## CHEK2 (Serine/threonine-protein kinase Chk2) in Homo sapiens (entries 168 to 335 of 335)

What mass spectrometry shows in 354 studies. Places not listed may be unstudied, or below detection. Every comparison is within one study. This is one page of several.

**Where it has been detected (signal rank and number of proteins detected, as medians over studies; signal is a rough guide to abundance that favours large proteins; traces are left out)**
• A549-ACE2 cells | no. 4200 of 6300 (1 study)
• OCI-AML3 cells | no. 4100 of 6000 (1 study)
• enteroids | no. 4200 of 6300 (1 study)
• NB1 cells | no. 4900 of 8300 (2 studies, 3600 to 6100)
• Caco-2 cells (Homo sapiens with Severe acute respiratory syndrome coronavirus 2) | no. 4600 of 7400 (1 study)
• SW620 cells | no. 4700 of 7900 (1 study)
• HT-1080 cells | no. 4900 of 8500 (2 studies, 4700 to 5200)
• SU.86.86 cells | no. 4800 of 7900 (1 study)
• A549 cells (Homo sapiens with Simian adenovirus Y25 with Severe acute respiratory syndrome coronavirus 2) | no. 4400 of 6400 (1 study)
• OV81.2 cells | no. 4600 of 7200 (1 study)
• ovarian tumor | no. 5000 of 8100 (2 studies, 4700 to 5200)
• medulloblastoma | no. 4800 of 7700 (2 studies, 4000 to 5600)
• PC-3 cells | no. 4800 of 7600 (3 studies, 3500 to 5300)
• BE(2)-C cells | no. 4800 of 7400 (1 study)
• Calu-3 cells (Homo sapiens with Severe acute respiratory syndrome coronavirus 2) | no. 4800 of 7400 (3 studies, 3500 to 5200)
• lentoid bodies | no. 5200 of 8700 (1 study)
• gastric cancer cell lines | no. 4800 of 7500 (1 study)
• hTERT RPE-1 cells | no. 4900 of 7800 (2 studies, 4500 to 5300)
• A549 cells (Homo sapiens with Influenza A virus) | no. 5200 of 8800 (2 studies, 5000 to 5500)
• MD55A3 cells | no. 4900 of 7700 (1 study)
• lung | no. 5500 of 9800 (2 studies, 4700 to 6400)
• colon organoids | no. 4800 of 7500 (1 study)
• breast tumor | no. 4600 of 6700 (1 study)
• pericytes (Homo sapiens with Human immunodeficiency virus 1 with Severe acute respiratory syndrome coronavirus 2) | no. 4500 of 6500 (1 study)
• A431 cells | no. 5000 of 7900 (1 study)
• GAMG cells | no. 4600 of 6600 (1 study)
• T-REx-293 cells | no. 5400 of 8900 (1 study)
• A375 cells | no. 5100 of 8100 (3 studies, 4300 to 5400)
• urothelial cells | no. 5000 of 7500 (1 study)
• osteosarcoma cells | no. 4800 of 7100 (1 study)
• MDA-MB-231 cells | no. 4800 of 7000 (3 studies, 3800 to 5500)
• Calu-3 cells | no. 4900 of 7400 (1 study)
• SW480 cells | no. 5200 of 8200 (4 studies, 4100 to 5900)
• ARPE-19 cells | no. 5300 of 8300 (1 study)
• glioblastoma cells | no. 5000 of 7200 (1 study)
• HaCaT cells | no. 5400 of 8400 (3 studies, 3600 to 6500)
• LM2 cells | no. 4900 of 7100 (1 study)
• urothelial cells (Homo sapiens with BK polyomavirus) | no. 5100 of 7500 (1 study)
• giant cell tumor of bone cells | no. 4900 of 7000 (1 study)
• IMR-90 cells | no. 5100 of 7500 (1 study)
• kidney tubular epithelial cells | no. 5700 of 9200 (1 study)
• induced neurons | no. 5300 of 7600 (3 studies, 2500 to 6300)
• SK-MEL-147 cells | no. 5400 of 8000 (1 study)
• medulloblastoma tumor | no. 5700 of 8300 (1 study)
• colorectal tumor | no. 6400 of 10000 (1 study)
• PSN1 cells | no. 6000 of 8900 (1 study)
• aortic endothelial cells | no. 6000 of 8600 (1 study)

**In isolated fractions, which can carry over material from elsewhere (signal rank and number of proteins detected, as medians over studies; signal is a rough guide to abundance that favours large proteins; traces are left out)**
• KG-1a cells, SMA-resistant membranes | no. 460 of 2700 (1 study)

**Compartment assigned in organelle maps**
• cytosol (UniProt gives nucleus and pml body) | Flp-In 293 cells, HEK293 cells
• nucleus | NCI-H1975 cells, NCI-H2009 cells
• cytosol, including cytoskeleton (UniProt gives nucleus and pml body) | HCC827 cells, NCI-H322 cells

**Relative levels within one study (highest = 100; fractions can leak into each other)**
• biliary tract cancer cell lines 100, haematopoietic and lymphoid cancer cell lines 86, breast cancer cell lines 63, liver cancer cell lines 63, down to upper aerodigestive tract cancer cell lines 37
• MDA-MB-453 cells 100, HCC2157 cells 86, BT-549 cells 76, MDA-MB-468 cells 73, down to HCC1937 cells 56
• induced pluripotent stem cells 100, embryoid bodies 65, foreskin fibroblasts 28
• HT-29 cells 100, induced pluripotent stem cells 98, RKO cells 45
• embryonic stem cells 100, embryoid bodies 89, foreskin fibroblasts 38
• embryonic stem cells 100, embryoid bodies 80, foreskin fibroblasts 35
• ME-1 cells 100, RS4;11 cells 98, SET-2 cells 92, UT-7 cells 85, down to OCI-AML2 cells 17
• ALL-PO cells 100, TANOUE cells 85, REH cells 76, PEER cells 67, down to COG-LL-356h cells 35
• COR-L24 cells 100, KYSE-270 cells 72, SU.86.86 cells 45, TT cells 25
• embryonic stem cells 100
• HEK293T cells 100, HCT116 cells 45, RPE1 cells 38, U2OS cells 31
• PLC/PRF/5 cells 100, Hep3B cells 90, HLE cells 77, HuH-1 cells 59, down to SNU-387 cells 13
• NCI-H2030 cells 100, Jurkat cells 53, NCI-H1975 cells 42, K562 cells 30, down to BLM cells 15
• MIA PaCa-2 cells 100, PANC-1 cells 74, HPAC cells 67, SW1990 cells 48, down to Panc 10.05 cells 26
• HEK293 cells 100, Jurkat cells 90, K562 cells 74, MCF7 cells 69, down to U2OS cells 16
• PLC/PRF/5 cells 100, Hep3B cells 90, HLE cells 77, HuH-1 cells 59, down to SNU-387 cells 12
• fractions of neural stem cells: cytosol 100, whole 82, nucleus 49
• MOLM-16 cells 100, NOMO-1 cells 25, K562 cells 23
• fractions of HEK293T cells: whole 100, microsomes 62, REEP5-positive ER membrane vesicles 23

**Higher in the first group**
• 22Rv1 prostate cancer cells vs benign RWPE-1 cells, both in MEM, in human 22Rv1 prostate cancer cells vs human RWPE-1 benign prostate epithelial cells: 2.7x (n=3)
• cysteine vs untreated, in human cultured cells: 1.5x (n=3)
• invasive carcinoma vs FOXJ1-negative epithelium, in laser-microdissected epithelial cells from human fallopian tube lesions and high-grade serous carcinoma: 1.7x (n=6)
• iPSC 201B7 vs parental dermal fibroblasts, in human induced pluripotent stem cells 201B7 vs human dermal fibroblasts HDF1388 in culture: 8.3x (n=3)
• LNCaP prostate cancer cells vs benign RWPE-1 cells, both in MEM, in human LNCaP prostate cancer cells vs human RWPE-1 benign prostate epithelial cells: 2.5x (n=3)
• large cell neuroendocrine carcinoma vs adenocarcinoma, in early-stage non-small cell lung cancer tumours: 1.4x (n=10)
• DNMT3L knockout vs wild type, in chromatin-enriched fraction of human H9 naive pluripotent stem cells: 1.8x (n=3)
• 500 nM brequinar (7 days) vs DMSO, in human PaTu-8902 pancreatic cancer cells: 2.1x (n=3)
• 5 uM brequinar (7 days) vs DMSO, in human PaTu-8902 pancreatic cancer cells: 2.7x (n=3)
• 48 h after enzymatic dissociation vs undissociated monolayer, in human induced pluripotent stem cell-derived retinal pigment epithelium monolayers: 2x (n=3)

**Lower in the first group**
• CR-1-31-B (10 nM, 36 h) vs DMSO, in human A375 melanoma cells: 1.5x (n=4)
• doxycycline-induced EWSR1-FLI1 knockdown vs untreated, in human A673 Ewing sarcoma cells with doxycycline-inducible EWSR1-FLI1 shRNA: 1.5x (n=3)
• osteogenic induction for 14 days vs growth medium (day 0), mock control cells, in human ASC/TERT1 adipose-derived mesenchymal stem cells carrying an empty vector: 1.9x (n=3)
• EBV infection (2 days) vs uninfected, in primary B cells isolated from human peripheral blood and cultured: 1.5x (n=3)
• EBV infection (4 days) vs uninfected, in primary B cells isolated from human peripheral blood and cultured: 1.5x (n=3)
• EBV infection (7 days) vs uninfected, in primary B cells isolated from human peripheral blood and cultured: 1.5x (n=3)
• EBV infection (14 days) vs uninfected, in primary B cells isolated from human peripheral blood and cultured: 1.6x (n=3)
• EBV infection (28 days) vs uninfected, in primary B cells isolated from human peripheral blood and cultured: 1.7x (n=3)
• day 43 vs day 0 of differentiation, in human cerebral organoids derived from stem cells: 1.7x (n=4)
• day 70 vs day 0 of differentiation, in human cerebral organoids derived from stem cells: 2.1x (n=4)
• day 120 vs day 0 of differentiation, in human cerebral organoids derived from stem cells: 2.4x (n=4)
• cortical organoids (IDMA medium) vs undifferentiated iPSCs, in 10-week cortical organoids differentiated from human induced pluripotent stem cells vs human induced pluripotent stem cells (UCLiOO017-A-1 line): quantified only in iPSC (n=3)
• embryoid bodies vs iPSCs, in embryoid bodies differentiated from human hi12 iPSCs vs human hi12 induced pluripotent stem cells: 1.5x (n=3)
• YRDC knockdown vs control knockdown, both in high threonine medium, in human GSC456 glioblastoma stem cells: 1.7x (n=4)
• 40 µM berberine vs DMSO control, in human HCT116 colon cancer cells: quantified only in control (n=3, technical repeats)
• ATP5F1B knockout vs wild type, in human HEK293 cells: 1.8x (n=3)
• cPDS vs untreated, in human HEK293T cells: 1.9x (n=5)
• Inflachromene (5 days) vs untreated, in proliferative early-passage human IMR90 lung fibroblasts: 2.5x (n=3)
• serum starvation (0.01% FBS, 1 day) vs complete medium, in proliferative early-passage human IMR90 lung fibroblasts: 1.6x (n=3)
• induced hepatocytes vs iPSCs, both control, in induced hepatocytes differentiated from human iPSCs in culture vs human induced pluripotent stem cells: quantified only in iPSC control (n=5)
• Ngn2-induced neurons (18 days) vs hiPSCs, in human hiPSC-derived Ngn2-induced neurons vs human hiPSCs: 6.7x (n=2)
• day 4 vs day 0 of neuronal differentiation, in H9 human embryonic stem cells differentiating into induced neurons by NGN2 induction: 1.4x (n=2)
• day 6 vs day 0 of neuronal differentiation, in H9 human embryonic stem cells differentiating into induced neurons by NGN2 induction: 1.4x (n=2)
• day 8 vs day 0 of neuronal differentiation, in H9 human embryonic stem cells differentiating into induced neurons by NGN2 induction: 1.7x (n=2)
• day 10 vs day 0 of neuronal differentiation, in H9 human embryonic stem cells differentiating into induced neurons by NGN2 induction: 1.9x (n=2)
• day 12 vs day 0 of neuronal differentiation, in H9 human embryonic stem cells differentiating into induced neurons by NGN2 induction: 1.8x (n=2)
• day 7 of neuronal induction vs undifferentiated iPSCs, in human iPSC-derived cells carrying doxycycline-inducible NGN2, cultured feeder-free: 4.3x (n=3)
• day 14 of neuronal induction vs undifferentiated iPSCs, in human iPSC-derived cells carrying doxycycline-inducible NGN2, cultured feeder-free: 3.5x (n=3)
• day 60 vs day 5 of maturation, wild type, in human iPSC-derived cardiomyocytes: 6.6x (n=3)
• day 60 vs day 5 of maturation, cTnC D65A mutant, in human iPSC-derived cardiomyocytes: 2.7x (n=3)
• iPSC-derived endothelial cells (day 21) vs undifferentiated iPSCs, in human iPSC-derived endothelial cells vs human induced pluripotent stem cells: 2.5x (n=3)
• day 17 of differentiation vs day 0, in human induced pluripotent stem cells differentiated into keratinocytes in culture: 2.5x (n=5)
• day 3 of neuronal differentiation vs undifferentiated iPSCs, in human KOLF2.1J iPSCs differentiated into neurons in culture: 2.1x (n=5)
• day 7 of neuronal differentiation vs undifferentiated iPSCs, in human KOLF2.1J iPSCs differentiated into neurons in culture: 4.4x (n=5)
• day 10 of neuronal differentiation vs undifferentiated iPSCs, in human KOLF2.1J iPSCs differentiated into neurons in culture: 8.2x (n=5)
• day 14 of neuronal differentiation vs undifferentiated iPSCs, in human KOLF2.1J iPSCs differentiated into neurons in culture: 13x (n=5)
• day 3 vs day 0 of doxycycline-induced NGN3 differentiation, in human NGN3-inducible iPSC-derived neurons (NGN3m line) differentiated in culture: 1.7x (n=3)
• day 5 vs day 0 of doxycycline-induced NGN3 differentiation, in human NGN3-inducible iPSC-derived neurons (NGN3m line) differentiated in culture: 3.8x (n=3)
• day 5 vs day 3 of doxycycline-induced NGN3 differentiation, in human NGN3-inducible iPSC-derived neurons (NGN3m line) differentiated in culture: 2.1x (n=3)
• day 4 of differentiation vs day 0 iPSCs, in human Ff-I01 iPSCs differentiated into hepatocyte-like cells in 2D culture: 1.7x (n=2)
• day 7 of differentiation vs day 0 iPSCs, in human Ff-I01 iPSCs differentiated into hepatocyte-like cells in 2D culture: 3.5x (n=3)
• day 9 of differentiation vs day 0 iPSCs, in human Ff-I01 iPSCs differentiated into hepatocyte-like cells in 2D culture: 4.3x (n=3)
• day 11 of differentiation vs day 0 iPSCs, in human Ff-I01 iPSCs differentiated into hepatocyte-like cells in 2D culture: 4.6x (n=3); this study has 3 more such comparisons
• chronic BRAF-inhibitor resistant vs parental, both DMSO-treated, in human K029A melanoma cells: 1.8x (n=3)
• 10 nM R1881 vs ethanol vehicle, in human LNCaP cells grown in charcoal-stripped serum medium: 2x (n=3)
• TGF-β1 (10 days) vs untreated, in human MCF10A cells: 1.7x (n=2)
• FGF2 (24 h) vs control, in human MCF-7 breast cancer cells: 1.6x (n=3)
• FGF4 (24 h) vs control, in human MCF-7 breast cancer cells: 1.6x (n=3)
• RMC-7977 (168 h) vs DMSO, in human PANC-1 pancreatic cancer cells: 1.7x (n=3)
• doxycycline-induced EWSR1-FLI1 knockdown vs untreated, in human RD-ES Ewing sarcoma cells with doxycycline-inducible EWSR1-FLI1 shRNA: 2.1x (n=3)
• day 3 vs day 0 of neuronal induction, 2D culture, in human ReNcell neural stem cells differentiated into neurons: 1.6x (n=2)
• day 8 vs day 0 of neuronal induction, 2D culture, in human ReNcell neural stem cells differentiated into neurons: 2.3x (n=2)
• day 18 vs day 0 of neuronal induction, 2D culture, in human ReNcell neural stem cells differentiated into neurons: 2x (n=2)
• day 3 vs day 0 of neuronal induction, 3D culture, in human ReNcell neural stem cells differentiated into neurons: 1.5x (n=2); this study has 2 more such comparisons
• 10-fold excess cysteine vs complete medium (24 h), in human SKBR3 cells: 1.8x (n=3)
• SW620 vs SW480 cells, in human SW620 colorectal adenocarcinoma cells vs human SW480 colorectal adenocarcinoma cells: 1.5x (n=3)
• day 90 vs day 60, in intact dorsal forebrain-enriched telencephalic organoids grown from human H9 embryonic stem cells: 1.3x (n=3)
• 2% DMSO vs N2B27 medium without DMSO, in human naive pluripotent stem cells differentiated in 2D culture toward trophectoderm: 2.6x

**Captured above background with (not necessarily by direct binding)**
• FLAG-SCRIB pull-down vs control pull-down, in anti-FLAG pull-downs from human HEK293T cells: quantified only in SCRIB bait (n=9)
• probe XO44 (2 µM, 1 h) vs DMSO, in probe-labelled proteins enriched by NeutrAvidin pull-down from human Jurkat cells: 9.3x (n=3)
• wild-type CHEK2 bait pull-down vs no-bait control, both etoposide-treated, in anti-FLAG pull-downs from human MCF10A cells: 140x (n=3)
• wild-type CHEK2 bait pull-down vs no-bait control, both etoposide-treated, in anti-FLAG pull-downs from human MCF7 cells: quantified only in CHEK2 WT (n=3)
• CHEK2 K373E bait pull-down vs no-bait control, both etoposide-treated, in anti-FLAG pull-downs from human MCF7 cells: quantified only in CHEK2 K373E (n=3)
• CHEK2 1100delC bait pull-down vs no-bait control, both etoposide-treated, in anti-FLAG pull-downs from human MCF7 cells: quantified only in CHEK2 1100delC (n=3)
• 1 µM XO44 probe vs no probe (DMSO only), in XO44 probe pull-downs from human MV4-11 cells: quantified only in Probe only (n=2)

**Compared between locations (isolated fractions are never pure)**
• nucleus vs cytosol, resting cells, in Homo sapiens CD4+ T cells: 2.5x lower (n=3)
• membrane/organelle fraction vs cytosol, resting cells, in Homo sapiens CD4+ T cells: 1.6x lower (n=3)
• embryonic stem cells vs foreskin fibroblasts, in Homo sapiens: quantified only in hESCs (n=3)
• fibroblasts vs iPSCs, in Homo sapiens: 3.3x lower (n=3)
• foreskin fibroblasts vs H9 embryonic stem cells, in Homo sapiens: 2.6x lower (n=3)
• foreskin fibroblasts vs HS980 embryonic stem cells, in Homo sapiens: 2.9x lower (n=3)
• microsomes vs cell lysate, in human HEK293T cells expressing cleavable epitope-tagged REEP5: 1.7x lower (n=3)
• HepG2 cells vs PH5CH hepatocytes, in Homo sapiens: 2.2x higher (n=3)
• HLE cells vs PH5CH hepatocytes, in Homo sapiens: 2.9x higher (n=3)
• hiPS cells vs HEK293 cells, both carrying inducible KRAB-dCas9, in Homo sapiens: 2x higher (n=3)
• nucleus vs whole cell input, in human neural stem cells: 1.7x lower (n=4)
• nucleus vs cytosol, in human neural stem cells: 2x lower (n=4)
• RKO cells vs iPSCs, in Homo sapiens: 2.2x lower (n=3)

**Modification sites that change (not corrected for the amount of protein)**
• K534 acetylation (O96017): KANSL2 knockout vs wild type, in human JJN3 multiple myeloma cells: 1.3x lower (n=4)
• S260 phosphorylation (O96017): MRTX1257 (24 h) vs DMSO, in human NCI-H358 lung cancer cells: 1.6x higher (n=4)
• S260 phosphorylation (O96017): Salmonella infection (2 h) vs uninfected, in human HCT116 cells: 4.8x higher (n=3)
• S260 phosphorylation (O96017): Salmonella infection for 2 h vs 30 min, in human HCT116 cells: 5.6x higher (n=3)
• S260 phosphorylation (O96017): 14H SGK inhibitor vs DMSO, both with IGF1, in human HEK293 cells: 2.1x lower (n=3)
• S260 phosphorylation (O96017): PIM3 overexpression vs control, in human liver cancer cells: 2.4x higher (n=3)
• S260 phosphorylation (O96017): MRTX1257 (24 h) vs DMSO, in human MIA PaCa-2 pancreatic cancer cells: 1.9x higher (n=4)
• S260 phosphorylation (O96017): ZNF217 knockout vs wild type, in human RC-K8 lymphoma cell clones: 3.6x higher (n=4)
• S379 phosphorylation (O96017): copanlisib plus subasumstat (24 h) vs vehicle control (24 h), in human pancreatic ductal adenocarcinoma cells: 1.8x higher (n=3)
• Y390 phosphorylation (O96017): 10% serum (10 min) vs untreated, in human ML-1 cells: 3.6x lower (n=4)